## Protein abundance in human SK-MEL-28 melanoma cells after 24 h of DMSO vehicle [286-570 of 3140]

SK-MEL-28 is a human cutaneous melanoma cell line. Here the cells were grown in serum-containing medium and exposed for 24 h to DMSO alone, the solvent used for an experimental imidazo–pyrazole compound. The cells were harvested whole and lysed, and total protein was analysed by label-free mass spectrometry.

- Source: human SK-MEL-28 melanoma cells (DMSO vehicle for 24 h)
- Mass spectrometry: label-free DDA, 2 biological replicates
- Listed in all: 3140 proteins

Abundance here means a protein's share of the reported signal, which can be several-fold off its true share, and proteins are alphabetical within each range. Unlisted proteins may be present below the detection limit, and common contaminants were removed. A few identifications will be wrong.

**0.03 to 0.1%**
ACAA2 (3-ketoacyl-CoA thiolase, mitochondrial) [P42765]; ACAT1 (Acetyl-CoA acetyltransferase, mitochondrial) [P24752]; ACLY (ATP-citrate synthase) [P53396]; ACTA1 (Actin, alpha skeletal muscle) [P68133]; AIFM1 (Apoptosis-inducing factor 1, mitochondrial) [O95831]; AK4 (Adenylate kinase 4, mitochondrial) [P27144]; ALDH18A1 (Delta-1-pyrroline-5-carboxylate synthase) [P54886]; ALDH1B1 (Aldehyde dehydrogenase X, mitochondrial) [P30837]; ALYREF (THO complex subunit 4) [Q86V81]; ANP32B (Acidic leucine-rich nuclear phosphoprotein 32 family member B) [Q92688]; ARF1 (ADP-ribosylation factor 1) [P84077]; ARL6IP5 (PRA1 family protein 3) [O75915]; ASAH1 (Acid ceramidase) [Q13510]; ATP5F1C (ATP synthase F(1) complex subunit gamma, mitochondrial) [P36542]; ATP5IF1 (ATPase inhibitor, mitochondrial) [Q9UII2]; ATP5MG (ATP synthase F(0) complex subunit g, mitochondrial) [O75964]; ATP5PB (ATP synthase peripheral stalk subunit b, mitochondrial) [P24539]; ATP5PD (ATP synthase peripheral stalk subunit d, mitochondrial) [O75947]; ATP6V1A (V-type proton ATPase catalytic subunit A) [P38606]; ATP6V1B2 (V-type proton ATPase subunit B, brain isoform) [P21281].
BCLAF1 (Bcl-2-associated transcription factor 1) [Q9NYF8]; CALD1 (Caldesmon) [Q05682]; CAPZA1 (F-actin-capping protein subunit alpha-1) [P52907]; CAPZB (F-actin-capping protein subunit beta) [P47756]; CDK2 (Cyclin-dependent kinase 2) [P24941]; CHCHD3 (MICOS complex subunit MIC19) [Q9NX63]; CHD4 (Chromodomain-helicase-DNA-binding protein 4) [Q14839]; CLIC1 (Chloride intracellular channel protein 1) [O00299]; CNDP2 (Cytosolic non-specific dipeptidase) [Q96KP4]; CNN3 (Calponin-3) [Q15417]; CNP (2',3'-cyclic-nucleotide 3'-phosphodiesterase) [P09543]; COLGALT1 (Procollagen galactosyltransferase 1) [Q8NBJ5]; COPA (Coatomer subunit alpha) [P53621]; CORO1C (Coronin-1C) [Q9ULV4]; COX4I1 (Cytochrome c oxidase subunit 4 isoform 1, mitochondrial) [P13073]; CYB5R3 (NADH-cytochrome b5 reductase 3) [P00387]; CYCS (Cytochrome c) [P99999]; DARS1 (Aspartate--tRNA ligase, cytoplasmic) [P14868]; DDX1 (ATP-dependent RNA helicase DDX1) [Q92499]; DDX17 (Probable ATP-dependent RNA helicase DDX17) [Q92841].
DDX18 (ATP-dependent RNA helicase DDX18) [Q9NVP1]; DDX21 (Nucleolar RNA helicase 2) [Q9NR30]; DDX27 (Probable ATP-dependent RNA helicase DDX27) [Q96GQ7]; DDX39B (Spliceosome RNA helicase DDX39B) [Q13838]; DDX3X (ATP-dependent RNA helicase DDX3X) [O00571]; DLST (Dihydrolipoyllysine-residue succinyltransferase component of 2-oxoglutarate dehydrogenase complex, mitochondrial) [P36957]; DNM1L (Dynamin-1-like protein) [O00429]; ECH1 (Delta(3,5)-Delta(2,4)-dienoyl-CoA isomerase, mitochondrial) [Q13011]; ECHS1 (Enoyl-CoA hydratase, mitochondrial) [P30084]; EEF1B2 (Elongation factor 1-beta) [P24534]; EIF2S3 (Eukaryotic translation initiation factor 2 subunit 3) [P41091]; EIF3B (Eukaryotic translation initiation factor 3 subunit B) [P55884]; EIF3L (Eukaryotic translation initiation factor 3 subunit L) [Q9Y262]; EIF4A3 (Eukaryotic initiation factor 4A-III) [P38919]; EIF4B (Eukaryotic translation initiation factor 4B) [P23588]; EIF4G1 (Eukaryotic translation initiation factor 4 gamma 1) [Q04637]; ELAVL1 (ELAV-like protein 1) [Q15717]; EPRS1 (Bifunctional glutamate/proline--tRNA ligase) [P07814]; ESYT1 (Extended synaptotagmin-1) [Q9BSJ8]; FARSB (Phenylalanine--tRNA ligase beta subunit) [Q9NSD9].
FBL (rRNA 2'-O-methyltransferase fibrillarin) [P22087]; FKBP10 (Peptidyl-prolyl cis-trans isomerase FKBP10) [Q96AY3]; FKBP1A (Peptidyl-prolyl cis-trans isomerase FKBP1A) [P62942]; FUBP1 (Far upstream element-binding protein 1) [Q96AE4]; G3BP1 (Ras GTPase-activating protein-binding protein 1) [Q13283]; GARS1 (Glycine--tRNA ligase) [P41250]; GDI2 (Rab GDP dissociation inhibitor beta) [P50395]; GFPT1 (Glutamine--fructose-6-phosphate aminotransferase [isomerizing] 1) [Q06210]; GNB2 (Guanine nucleotide-binding protein G(I)/G(S)/G(T) subunit beta-2) [P62879]; GNS (N-acetylglucosamine-6-sulfatase) [P15586]; GPD2 (Glycerol-3-phosphate dehydrogenase, mitochondrial) [P43304]; GPNMB (Transmembrane glycoprotein NMB) [Q14956]; H2AC25 (Histone H2A type 3) [Q7L7L0]; H2BC3 (Histone H2B type 1-B) [P33778]; HEXB (Beta-hexosaminidase subunit beta) [P07686]; HINT1 (Adenosine 5'-monophosphoramidase HINT1) [P49773]; HINT2 (Adenosine 5'-monophosphoramidase HINT2) [Q9BX68]; HK2 (Hexokinase-2) [P52789]; HLA-A (HLA class I histocompatibility antigen, A alpha chain) [P04439]; HMGN2 (Non-histone chromosomal protein HMG-17) [P05204].
HNRNPAB (Heterogeneous nuclear ribonucleoprotein A/B) [Q99729]; HNRNPUL1 (Heterogeneous nuclear ribonucleoprotein U-like protein 1) [Q9BUJ2]; HP1BP3 (Heterochromatin protein 1-binding protein 3) [Q5SSJ5]; HSD17B10 (3-hydroxyacyl-CoA dehydrogenase type-2) [Q99714]; HSD17B4 (Peroxisomal multifunctional enzyme type 2) [P51659]; HSPH1 (Heat shock protein 105 kDa) [Q92598]; IARS2 (Isoleucine--tRNA ligase, mitochondrial) [Q9NSE4]; IDH1 (Isocitrate dehydrogenase [NADP] cytoplasmic) [O75874]; IDH3A (Isocitrate dehydrogenase [NAD] subunit alpha, mitochondrial) [P50213]; IDH3B (Isocitrate dehydrogenase [NAD] subunit beta, mitochondrial) [O43837]; IGF2R (Cation-independent mannose-6-phosphate receptor) [P11717]; LMAN1 (Protein ERGIC-53) [P49257]; LMNB2 (Lamin-B2) [Q03252]; MACROH2A1 (Core histone macro-H2A.1) [O75367]; MAGED2 (Melanoma-associated antigen D2) [Q9UNF1]; MAP4 (Microtubule-associated protein 4) [P27816]; MAPK1 (Mitogen-activated protein kinase 1) [P28482]; MAPRE1 (Microtubule-associated protein RP/EB family member 1) [Q15691]; MARS2 (Methionine--tRNA ligase, mitochondrial) [Q96GW9]; MAT2A (S-adenosylmethionine synthase isoform type-2) [P31153].
MCAM (Cell surface glycoprotein MUC18) [P43121]; MCM2 (DNA replication licensing factor MCM2) [P49736]; MCM4 (DNA replication licensing factor MCM4) [P33991]; MCM5 (DNA replication licensing factor MCM5) [P33992]; MCM6 (DNA replication licensing factor MCM6) [Q14566]; MCM7 (DNA replication licensing factor MCM7) [P33993]; ME2 (NAD-dependent malic enzyme, mitochondrial) [P23368]; MFGE8 (Lactadherin) [Q08431]; MIF (Macrophage migration inhibitory factor) [P14174]; MTA2 (Metastasis-associated protein MTA2) [O94776]; MTHFD1 (C-1-tetrahydrofolate synthase, cytoplasmic) [P11586]; MYBBP1A (Myb-binding protein 1A) [Q9BQG0]; NDUFS1 (NADH-ubiquinone oxidoreductase 75 kDa subunit, mitochondrial) [P28331]; NNT (NAD(P) transhydrogenase, mitochondrial) [Q13423]; NOP58 (Nucleolar protein 58) [Q9Y2X3]; NUDC (Nuclear migration protein nudC) [Q9Y266]; OLA1 (Obg-like ATPase 1) [Q9NTK5]; OPA1 (Dynamin-like GTPase OPA1, mitochondrial) [O60313]; PAICS (Bifunctional phosphoribosylaminoimidazole carboxylase/phosphoribosylaminoimidazole succinocarboxamide synthetase) [P22234]; PCBP1 (Poly(rC)-binding protein 1) [Q15365].
PCNA (Proliferating cell nuclear antigen) [P12004]; PDHA1 (Pyruvate dehydrogenase E1 component subunit alpha, somatic form, mitochondrial) [P08559]; PEBP1 (Phosphatidylethanolamine-binding protein 1) [P30086]; PES1 (Pescadillo homolog) [O00541]; PFKM (ATP-dependent 6-phosphofructokinase, muscle type) [P08237]; PGD (6-phosphogluconate dehydrogenase, decarboxylating) [P52209]; PGM1 (Phosphoglucomutase-1) [P36871]; PLOD3 (Multifunctional procollagen lysine hydroxylase and glycosyltransferase LH3) [O60568]; PNPT1 (Polyribonucleotide nucleotidyltransferase 1, mitochondrial) [Q8TCS8]; PPP2R1A (Serine/threonine-protein phosphatase 2A 65 kDa regulatory subunit A alpha isoform) [P30153]; PRDX3 (Thioredoxin-dependent peroxide reductase, mitochondrial) [P30048]; PRDX6 (Peroxiredoxin-6) [P30041]; PRPF6 (Pre-mRNA-processing factor 6) [O94906]; PSMA1 (Proteasome subunit alpha type-1) [P25786]; PSMA7 (Proteasome subunit alpha type-7) [O14818]; PSMC2 (26S proteasome regulatory subunit 7) [P35998]; PSMD13 (26S proteasome non-ATPase regulatory subunit 13) [Q9UNM6]; PSMD2 (26S proteasome non-ATPase regulatory subunit 2) [Q13200]; RAB10 (Ras-related protein Rab-10) [P61026]; RAB11B (Ras-related protein Rab-11B) [Q15907].
RAB5C (Ras-related protein Rab-5C) [P51148]; RANBP2 (E3 SUMO-protein ligase RanBP2) [P49792]; RAP1B (Ras-related protein Rap-1b) [P61224]; RBBP7 (Histone-binding protein RBBP7) [Q16576]; RBM14 (RNA-binding protein 14) [Q96PK6]; RCN1 (Reticulocalbin-1) [Q15293]; RNF40 (E3 ubiquitin-protein ligase BRE1B) [O75150]; RPL36 (Large ribosomal subunit protein eL36) [Q9Y3U8]; RPL37A (Large ribosomal subunit protein eL43) [P61513]; RPL9 (Large ribosomal subunit protein uL6) [P32969]; RPLP2 (Large ribosomal subunit protein P2) [P05387]; RPN2 (Dolichyl-diphosphooligosaccharide--protein glycosyltransferase subunit 2) [P04844]; RPS12 (Small ribosomal subunit protein eS12) [P25398]; RPS15 (Small ribosomal subunit protein uS19) [P62841]; RPS21 (Small ribosomal subunit protein eS21) [P63220]; RPS24 (Small ribosomal subunit protein eS24) [P62847]; RPS26 (Small ribosomal subunit protein eS26) [P62854]; RTCB (RNA-splicing ligase RtcB homolog) [Q9Y3I0]; RUVBL1 (RuvB-like 1) [Q9Y265]; RUVBL2 (RuvB-like 2) [Q9Y230].
SAMM50 (Sorting and assembly machinery component 50 homolog) [Q9Y512]; SDCBP (Syntenin-1) [O00560]; SEC61A1 (Protein transport protein Sec61 subunit alpha isoform 1) [P61619]; SEPTIN9 (Septin-9) [Q9UHD8]; SERBP1 (SERPINE1 mRNA-binding protein 1) [Q8NC51]; SERPINH1 (Serpin H1) [P50454]; SET (Protein SET) [Q01105]; SF3A1 (Splicing factor 3A subunit 1) [Q15459]; SF3B1 (Splicing factor 3B subunit 1) [O75533]; SF3B2 (Splicing factor 3B subunit 2) [Q13435]; SLC25A11 (Mitochondrial 2-oxoglutarate/malate carrier protein) [Q02978]; SLC25A6 (ADP/ATP translocase 3) [P12236]; SLC3A2 (Amino acid transporter heavy chain SLC3A2) [P08195]; SLIRP (SRA stem-loop-interacting RNA-binding protein, mitochondrial) [Q9GZT3]; SNRPB (Small nuclear ribonucleoprotein-associated proteins B and B') [P14678]; SNRPD2 (Small nuclear ribonucleoprotein Sm D2) [P62316]; SNRPD3 (Small nuclear ribonucleoprotein Sm D3) [P62318]; SNU13 (NHP2-like protein 1) [P55769]; SRP14 (Signal recognition particle 14 kDa protein) [P37108]; SRRM2 (Serine/arginine repetitive matrix protein 2) [Q9UQ35].
SRSF1 (Serine/arginine-rich splicing factor 1) [Q07955]; SRSF3 (Serine/arginine-rich splicing factor 3) [P84103]; SRSF6 (Serine/arginine-rich splicing factor 6) [Q13247]; SRSF7 (Serine/arginine-rich splicing factor 7) [Q16629]; SSB (Lupus La protein) [P05455]; ST13 (Hsc70-interacting protein) [P50502]; STAT1 (Signal transducer and activator of transcription 1-alpha/beta) [P42224]; STIP1 (Stress-induced-phosphoprotein 1) [P31948]; STOM (Stomatin) [P27105]; STOML2 (Stomatin-like protein 2, mitochondrial) [Q9UJZ1]; SUCLG2 (Succinate--CoA ligase [GDP-forming] subunit beta, mitochondrial) [Q96I99]; THRAP3 (Thyroid hormone receptor-associated protein 3) [Q9Y2W1]; TMED10 (Transmembrane emp24 domain-containing protein 10) [P49755]; TMPO (Lamina-associated polypeptide 2, isoform alpha) [P42166]; TMX3 (Protein disulfide-isomerase TMX3) [Q96JJ7]; TNIK (TRAF2 and NCK-interacting protein kinase) [Q9UKE5]; TOP1 (DNA topoisomerase 1) [P11387]; TPR (Nucleoprotein TPR) [P12270]; TPT1 (Translationally-controlled tumor protein) [P13693]; TUBB4A (Tubulin beta-4A chain) [P04350].
TUBB4B (Tubulin beta-4B chain) [P68371]; TXN (Thioredoxin) [P10599]; TXNDC5 (Thioredoxin domain-containing protein 5) [Q8NBS9]; UGGT1 (UDP-glucose:glycoprotein glucosyltransferase 1) [Q9NYU2]; VAPA (Vesicle-associated membrane protein-associated protein A) [Q9P0L0]; VAPB (Vesicle-associated membrane protein-associated protein B/C) [O95292]; WDR1 (WD repeat-containing protein 1) [O75083].

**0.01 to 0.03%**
ACADVL (Very long-chain specific acyl-CoA dehydrogenase, mitochondrial) [P49748]; ACTR3 (Actin-related protein 3) [P61158]; ANXA11 (Annexin A11) [P50995]; ARMC9 (LisH domain-containing protein ARMC9) [Q7Z3E5]; ARPC1B (Actin-related protein 2/3 complex subunit 1B) [O15143]; ARPC4 (Actin-related protein 2/3 complex subunit 4) [P59998]; ATOX1 (Copper transport protein ATOX1) [O00244]; ATP5F1EP2 (ATP synthase subunit epsilon-like protein, mitochondrial) [Q5VTU8]; BOP1 (Ribosome biogenesis protein BOP1) [Q14137]; CAD (Multifunctional protein CAD) [P27708]; CNPY2 (Protein canopy homolog 2) [Q9Y2B0]; COX5A (Cytochrome c oxidase subunit 5A, mitochondrial) [P20674]; COX5B (Cytochrome c oxidase subunit 5B, mitochondrial) [P10606]; CSPG4 (Chondroitin sulfate proteoglycan 4) [Q6UVK1]; EIF3E (Eukaryotic translation initiation factor 3 subunit E) [P60228]; EIF3I (Eukaryotic translation initiation factor 3 subunit I) [Q13347]; ERH (Enhancer of rudimentary homolog) [P84090]; GFM1 (Elongation factor G, mitochondrial) [Q96RP9]; GLO1 (Lactoylglutathione lyase) [Q04760]; GMPS (GMP synthase [glutamine-hydrolyzing]) [P49915]; GSTK1 (Glutathione S-transferase kappa 1) [Q9Y2Q3]; H1-1 (Histone H1.1) [Q02539]; HMGA1 (High mobility group protein HMG-I/HMG-Y) [P17096]; HNRNPUL2 (Heterogeneous nuclear ribonucleoprotein U-like protein 2) [Q1KMD3]; IMPDH2 (Inosine-5'-monophosphate dehydrogenase 2) [P12268]; IPO7 (Importin-7) [O95373]; ITGAV (Integrin alpha-V) [P06756].
LARS1 (Leucine--tRNA ligase, cytoplasmic) [Q9P2J5]; LIMA1 (LIM domain and actin-binding protein 1) [Q9UHB6]; MCM3 (DNA replication licensing factor MCM3) [P25205]; MKI67 (Proliferation marker protein Ki-67) [P46013]; MOGS (Mannosyl-oligosaccharide glucosidase) [Q13724]; MTCH2 (Mitochondrial carrier homolog 2) [Q9Y6C9]; MTDH (Protein LYRIC) [Q86UE4]; MYDGF (Myeloid-derived growth factor) [Q969H8]; MYO1C (Unconventional myosin-Ic) [O00159]; NACA (Nascent polypeptide-associated complex subunit alpha) [Q13765]; NARS1 (Asparagine--tRNA ligase, cytoplasmic) [O43776]; NOP2 (28S rRNA (cytosine(4447)-C(5))-methyltransferase) [P46087]; NUMA1 (Nuclear mitotic apparatus protein 1) [Q14980]; PABPC4 (Polyadenylate-binding protein 4) [Q13310]; PFKP (ATP-dependent 6-phosphofructokinase, platelet type) [Q01813]; PRDX4 (Peroxiredoxin-4) [Q13162]; PSMA3 (Proteasome subunit alpha type-3) [P25788]; PSMC4 (26S proteasome regulatory subunit 6B) [P43686]; PSMD11 (26S proteasome non-ATPase regulatory subunit 11) [O00231]; PSMD3 (26S proteasome non-ATPase regulatory subunit 3) [O43242]; PTMA (Prothymosin alpha) [P06454]; QARS1 (Glutamine--tRNA ligase) [P47897]; RAB2A (Ras-related protein Rab-2A) [P61019]; RAB32 (Ras-related protein Rab-32) [Q13637]; RAC1 (Ras-related C3 botulinum toxin substrate 1) [P63000]; RARS1 (Arginine--tRNA ligase, cytoplasmic) [P54136]; RCC2 (Protein RCC2) [Q9P258].
RPS27 (Small ribosomal subunit protein eS27) [P42677]; RPS28 (Small ribosomal subunit protein eS28) [P62857]; RPS29 (Small ribosomal subunit protein uS14) [P62273]; SAFB2 (Scaffold attachment factor B2) [Q14151]; SARS1 (Serine--tRNA ligase, cytoplasmic) [P49591]; SEPTIN2 (Septin-2) [Q15019]; SNRNP70 (U1 small nuclear ribonucleoprotein 70 kDa) [P08621]; SOD1 (Superoxide dismutase [Cu-Zn]) [P00441]; SRM (Spermidine synthase) [P19623]; SRPRB (Signal recognition particle receptor subunit beta) [Q9Y5M8]; SRSF9 (Serine/arginine-rich splicing factor 9) [Q13242]; SURF4 (Surfeit locus protein 4) [O15260]; TFAM (Transcription factor A, mitochondrial) [Q00059]; TOMM70 (Mitochondrial import receptor subunit TOM70) [O94826]; TPP1 (Tripeptidyl-peptidase 1) [O14773]; TRA2B (Transformer-2 protein homolog beta) [P62995]; U2AF2 (Splicing factor U2AF 65 kDa subunit) [P26368]; UBA2 (SUMO-activating enzyme subunit 2) [Q9UBT2]; UGP2 (UTP--glucose-1-phosphate uridylyltransferase) [Q16851]; UQCRFS1 (Cytochrome b-c1 complex subunit Rieske, mitochondrial) [P47985]; VAMP3 (Vesicle-associated membrane protein 3) [Q15836]; VDAC3 (Non-selective voltage-gated ion channel VDAC3) [Q9Y277]; XPO1 (Exportin-1) [O14980]; XRN2 (5'-3' exoribonuclease 2) [Q9H0D6].